**FAM180B – Protein FAM180B, Homo sapiens**

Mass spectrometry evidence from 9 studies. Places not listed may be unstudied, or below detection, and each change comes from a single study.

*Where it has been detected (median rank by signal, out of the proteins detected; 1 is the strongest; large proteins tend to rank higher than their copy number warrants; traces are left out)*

• outer annulus fibrosus | no. 390 of 1500 (1 study)
• skin | no. 1100 of 3400 (5 studies, 300 to 3400)
• muscle-tendon tissue | no. 1200 of 3000 (1 study)
• temporal artery | no. 1500 of 4200 (1 study)
• occipital artery | no. 2100 of 4200 (1 study)
• subcutaneous adipose tissue | no. 2700 of 3900 (1 study)

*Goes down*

• 7 days after wounding vs 1 day after wounding — full-thickness skin biopsies from leg wounds of healthy older adults — 2-fold (n=14)